== Ptms, Parathymosin in Mus musculus [Q9D0J8] (entries 1 to 203 of 407) ==

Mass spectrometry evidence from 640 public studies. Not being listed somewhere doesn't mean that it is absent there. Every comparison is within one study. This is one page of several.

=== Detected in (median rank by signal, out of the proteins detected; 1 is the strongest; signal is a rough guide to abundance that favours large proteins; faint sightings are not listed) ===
- brain interstitial fluid: rank 9 of 510 (1 study)
- GT1-7 cells: rank 50 of 3700 (1 study)
- mast cells: rank 93 of 6600 (1 study)
- abscess interface (Mus musculus with Staphylococcus aureus): rank 57 of 2200 (1 study)
- microglia: rank 110 of 6100 (8 studies, middle half 61 to 140)
- kidney abscess (Mus musculus with Staphylococcus aureus): rank 68 of 2100 (1 study)
- orthotopic ovarian tumor: rank 49 of 930 (1 study)
- cultured microglia: rank 160 of 7000 (1 study)
- large intestine: rank 180 of 7300 (1 study)
- gonadal adipose tissue: rank 170 of 6400 (1 study)
- embryonic cerebral cortex: rank 170 of 6200 (2 studies, 70 to 270)
- posterior presomitic mesoderm: rank 190 of 7400 (1 study)
- kidney cortex: rank 95 of 1800 (1 study)
- cortical GFP-negative cells: rank 160 of 3900 (2 studies, 110 to 210)
- gonadal white adipocytes: rank 230 of 7600 (1 study)
- muscle stem cells: rank 210 of 5900 (2 studies, 89 to 340)
- MC3T3 cells: rank 63 of 480 (1 study)
- anterior presomitic mesoderm: rank 250 of 7500 (1 study)
- neural retina: rank 230 of 6200 (2 studies, 58 to 410)
- stomach: rank 270 of 7700 (3 studies, 220 to 1200)
- somites: rank 270 of 7500 (1 study)
- renal proximal tubule cells: rank 140 of 2000 (1 study)
- circle of Willis: rank 230 of 4000 (1 study)
- C2C12 myoblasts: rank 160 of 1700 (1 study)
- C2C12 myotubes: rank 240 of 3800 (3 studies, 140 to 280)
- cortex: rank 230 of 3400 (4 studies, 170 to 1600)
- cerebellum: rank 280 of 4500 (10 studies, middle half 110 to 1100)
- pancreatic cancer cells: rank 360 of 7100 (1 study)
- neural progenitor cells: rank 290 of 4600 (2 studies, 220 to 370)
- retina: rank 240 of 3000 (14 studies, middle half 170 to 470)
- kidney glomerulus: rank 410 of 8800 (1 study)
- granulosa cells: rank 250 of 3200 (1 study)
- brain endothelial cells: rank 270 of 3700 (4 studies, 180 to 420)
- ovary: rank 400 of 7900 (1 study)
- subcutaneous white adipose tissue: rank 360 of 6100 (3 studies, 180 to 1100)
- inhibitory forebrain neurons: rank 290 of 3800 (1 study)
- prostate: rank 270 of 3100 (2 studies, 230 to 310)
- tenocytes: rank 400 of 6200 (1 study)
- skin: rank 380 of 5500 (2 studies, 330 to 420)
- aorta: rank 320 of 3600 (5 studies, 130 to 1700)
- epididymal white adipose tissue: rank 420 of 5500 (4 studies, 300 to 1000)
- MutuDC cells: rank 460 of 6400 (1 study)
- AML12 cells: rank 380 of 4100 (3 studies, 160 to 2100)
- paw skin: rank 500 of 6900 (2 studies, 190 to 810)
- Paneth cells (Mus musculus with Salmonella enterica): rank 410 of 4600 (1 study)
- Pfa1 cells: rank 390 of 4100 (1 study)
- spinal cord macrophages: rank 560 of 8400 (1 study)
- cortico-hippocampal neurons: rank 380 of 3800 (1 study)
- brown adipose tissue: rank 430 of 4600 (9 studies, middle half 320 to 930)
- Paneth cells: rank 430 of 4600 (1 study)
- lung: rank 490 of 6000 (16 studies, middle half 190 to 640)
- thoracic aorta: rank 420 of 4400 (2 studies, 330 to 510)
- alveolar macrophages: rank 400 of 4000 (1 study)
- liver: rank 490 of 5000 (78 studies, middle half 290 to 910)
- thymus: rank 540 of 5700 (2 studies, 320 to 750)
- nucleus accumbens: rank 300 of 1700 (2 studies, 200 to 390)
- cardiac endothelial cells: rank 340 of 2100 (1 study)
- intestine: rank 650 of 7600 (3 studies, 220 to 740)
- cardiac outflow tract: rank 590 of 6200 (1 study)
- macrophages: rank 560 of 5500 (2 studies, 210 to 910)
- E0771 cells: rank 590 of 6000 (1 study)
- sciatic nerve: rank 570 of 5500 (6 studies, 120 to 1700)
- cortical cultures: rank 500 of 4200 (1 study)
- striatum: rank 540 of 4600 (10 studies, middle half 470 to 820)
- neural stem cells: rank 510 of 4000 (3 studies, 450 to 1000)
- blood basophils: rank 490 of 3700 (1 study)
- hematopoietic stem cells: rank 580 of 4900 (2 studies, 340 to 830)
- olfactory bulb: rank 520 of 3600 (3 studies, 240 to 1900)
- cortical cultures (Mus musculus with Human alphaherpesvirus 1): rank 560 of 4100 (1 study)
- superior mesenteric artery: rank 430 of 2400 (1 study)
- cerebrospinal fluid: rank 380 of 1900 (4 studies, 330 to 710)
- BV-2 cells: rank 690 of 6000 (5 studies, 310 to 940)
- cortical neurons: rank 630 of 4900 (9 studies, middle half 220 to 2200)
- forebrain: rank 620 of 4700 (2 studies, 550 to 680)
- skin fibroblasts: rank 660 of 5400 (1 study)
- dorsal root ganglion: rank 810 of 7900 (3 studies, 480 to 1700)
- dentate gyrus granule cell layer: rank 560 of 3700 (1 study)
- brain: rank 680 of 5300 (36 studies, middle half 380 to 1400)
- brainstem: rank 670 of 5000 (2 studies, 340 to 1000)
- Hepa 1-6 cells: rank 750 of 6100 (2 studies, 12 to 1500)
- kidney: rank 690 of 5100 (21 studies, middle half 440 to 990)
- bone marrow-derived macrophages (Mus musculus with Mycobacterium avium): rank 450 of 2100 (1 study)
- cecum: rank 640 of 4200 (1 study)
- forepaw: rank 430 of 1800 (1 study)
- diaphragm: rank 800 of 6100 (1 study)
- spleen: rank 820 of 6300 (12 studies, middle half 660 to 1700)
- seminal vesicle: rank 240 of 560 (1 study)
- colon: rank 620 of 3400 (11 studies, middle half 550 to 990)
- small cell lung cancer cells: rank 820 of 5700 (1 study)
- lung adenocarcinoma cells: rank 810 of 5500 (1 study)
- hepatocytes: rank 680 of 3900 (5 studies, 350 to 2700)
- natural killer cells: rank 730 of 4600 (2 studies, 730 to 740)
- motor cortex: rank 500 of 2100 (1 study)
- dentate gyrus: rank 680 of 3800 (2 studies, 300 to 1100)
- cultured hippocampal neurons: rank 760 of 4400 (1 study)
- pancreatic islets: rank 870 of 5700 (6 studies, 200 to 2600)
- spinal cord: rank 680 of 3400 (4 studies, 130 to 1000)
- BMA3.1A7 cells: rank 880 of 5500 (1 study)
- colon tuft cells: rank 340 of 830 (1 study)
- hypothalamus: rank 740 of 3900 (7 studies, 480 to 3000)
- colonic mucus: rank 470 of 1500 (1 study)
- embryonic fibroblasts: rank 930 of 5900 (22 studies, middle half 620 to 1400)
- neocortex: rank 870 of 5100 (1 study)
- kidney medullary cells: rank 800 of 4200 (1 study)
- MPC3 cells: rank 620 of 2500 (1 study)
- NIH-3T3 cells: rank 820 of 4300 (9 studies, middle half 600 to 920)
- glomerulus: rank 820 of 4200 (5 studies, 220 to 980)
- ileum (Mus musculus with Schistosoma mansoni): rank 420 of 1100 (1 study)
- muscle-tendon junction: rank 770 of 3400 (1 study)
- cornea: rank 450 of 1100 (1 study)
- mammary xenograft tumor (Homo sapiens with Mus musculus): rank 1200 of 8100 (1 study)
- pancreatic epithelial cells: rank 990 of 5400 (1 study)
- MIN6 cells: rank 1000 of 5600 (2 studies, 940 to 1100)
- Y1 cells: rank 810 of 3400 (1 study)
- neuroblastoma tumor: rank 1300 of 8200 (2 studies, 280 to 2200)
- skeletal muscle: rank 820 of 3500 (12 studies, middle half 620 to 1200)
- frontal cortex: rank 890 of 4000 (2 studies, 230 to 1600)
- pancreas: rank 1200 of 7400 (2 studies, 690 to 1700)
- mesangial cells: rank 840 of 3500 (1 study)
- intestinal organoids: rank 980 of 4600 (3 studies, 900 to 1200)
- hippocampus: rank 950 of 4200 (35 studies, middle half 580 to 1600)
- cerebral cortex: rank 1100 of 5400 (12 studies, middle half 590 to 1600)
- blood plasma: rank 560 of 1400 (3 studies, 400 to 960)
- cochlea: rank 570 of 1500 (1 study)
- Neuro-2a cells: rank 1100 of 5200 (4 studies, 760 to 1400)
- CLU177 cells: rank 960 of 4100 (1 study)
- CD4+ T cells: rank 1200 of 6600 (8 studies, middle half 990 to 1800)
- type II pneumocytes: rank 620 of 1600 (1 study)
- cancer-associated fibroblasts: rank 1100 of 5500 (1 study)
- femur: rank 1200 of 6200 (1 study)
- lung tumor-derived cells: rank 660 of 1800 (1 study)
- immortalized bone marrow-derived macrophages: rank 920 of 3500 (3 studies, 860 to 1200)
- pluripotent stem cells: rank 1300 of 7000 (1 study)
- bone marrow: rank 1400 of 7600 (2 studies, 510 to 2200)
- activated splenocytes: rank 1100 of 5000 (1 study)
- corpus callosum: rank 1100 of 5100 (2 studies, 850 to 1400)
- synovial fluid: rank 710 of 2000 (1 study)
- distal colon: rank 1300 of 6000 (1 study)
- podocytes: rank 970 of 3500 (1 study)
- forearm bone: rank 1300 of 6400 (1 study)
- flexor digitorum brevis muscle: rank 670 of 1700 (1 study)
- cortical projection neurons: rank 640 of 1400 (1 study)
- colon secretory progenitor cells: rank 570 of 1100 (1 study)
- prefrontal cortex: rank 1300 of 5600 (4 studies, 660 to 3600)
- tendon: rank 930 of 3000 (2 studies, 480 to 1400)
- bone marrow-derived macrophages: rank 1300 of 6100 (9 studies, middle half 590 to 2000)
- bone marrow monocytes: rank 1100 of 4100 (1 study)
- RAW264.7 cells: rank 1200 of 5100 (4 studies, 520 to 2600)
- forebrain excitatory neurons: rank 1200 of 4700 (1 study)
- right ventricle: rank 1200 of 4900 (3 studies, 1200 to 1800)
- rod photoreceptors: rank 570 of 1100 (1 study)
- heart left ventricle: rank 1100 of 4200 (3 studies, 600 to 3100)
- spinal cord neural stem cells: rank 1300 of 5400 (1 study)
- calvaria: rank 1200 of 4600 (1 study)
- marginal zone B cells: rank 1200 of 4900 (1 study)
- splenic marginal zone B cells: rank 1200 of 4900 (1 study)
- adipose tissue: rank 1500 of 6500 (1 study)
- T cells: rank 1400 of 5700 (2 studies, 600 to 2200)
- soleus muscle: rank 1100 of 3500 (8 studies, middle half 860 to 1300)
- colon crypt stem cells: rank 750 of 1600 (1 study)
- ileum: rank 1100 of 3600 (2 studies, 350 to 1900)
- proximal colon: rank 1400 of 5900 (1 study)
- osteoclasts: rank 1100 of 3400 (1 study)
- ascites: rank 730 of 1500 (2 studies, 420 to 1000)
- glomerular endothelial cells: rank 1200 of 4000 (1 study)
- primary hepatocytes: rank 1400 of 4900 (2 studies, 250 to 2500)
- induced regulatory T cells: rank 1200 of 3800 (1 study)
- head: rank 1500 of 5800 (1 study)
- small mesenteric artery: rank 650 of 1100 (1 study)
- testis: rank 1700 of 6800 (6 studies, 450 to 2700)
- heart: rank 1300 of 4100 (22 studies, middle half 700 to 1800)
- spinal cord stem cell cultures: rank 1500 of 4900 (1 study)
- intestinal epithelial cells: rank 1800 of 7300 (1 study)
- pelvis: rank 1700 of 6100 (1 study)
- CD8+ T cells: rank 1800 of 6800 (9 studies, middle half 1300 to 1900)
- extensor digitorum longus muscle: rank 1300 of 3400 (2 studies, 980 to 1600)
- mIMCD-3 cells: rank 1600 of 5100 (2 studies, 1400 to 1700)
- intestinal crypts: rank 1400 of 4100 (1 study)
- small intestine: rank 1700 of 6000 (2 studies, 69 to 3400)
- jejunum: rank 1800 of 6700 (2 studies, 1200 to 2500)
- right atrium: rank 1600 of 5500 (2 studies, 730 to 2600)
- rectus femoris muscle: rank 1200 of 2700 (1 study)
- γδT17 cells: rank 1700 of 6100 (1 study)
- naive CD4+ T cells: rank 1200 of 3100 (1 study)
- left ventricle: rank 1600 of 4900 (4 studies, 1200 to 2000)
- hippocampal CA pyramidal cell layer: rank 1400 of 3800 (1 study)
- J774A.1 cells: rank 1700 of 5900 (1 study)
- IMG microglial cells: rank 2100 of 8100 (1 study)
- cardiomyocytes: rank 1800 of 5800 (2 studies, 1000 to 2500)
- alveolar type 2 cells: rank 1400 of 3700 (1 study)
- fibroblasts: rank 1900 of 6400 (2 studies)
- Pfa1 embryonic fibroblasts: rank 1300 of 2800 (1 study)
- lens: rank 1300 of 3100 (2 studies, 1100 to 1600)
- colon absorptive progenitor cells: rank 990 of 1600 (1 study)
- EpH4 cells: rank 1000 of 1800 (1 study)
- back skin: rank 1500 of 3600 (1 study)
- embryo head: rank 2200 of 7400 (1 study)
- quadriceps muscle: rank 1600 of 4200 (2 studies, 1600 to 1700)
- left atrium: rank 1800 of 5300 (2 studies, 760 to 2900)
- colon epithelial cells: rank 1800 of 4900 (2 studies, 1600 to 2000)
- colon epithelium (Mus musculus with Citrobacter rodentium): rank 2000 of 6300 (1 study)
- mammary tumor cells: rank 1400 of 2800 (2 studies, 1300 to 1500)
- blastocyst: rank 1700 of 4400 (3 studies, 250 to 2400)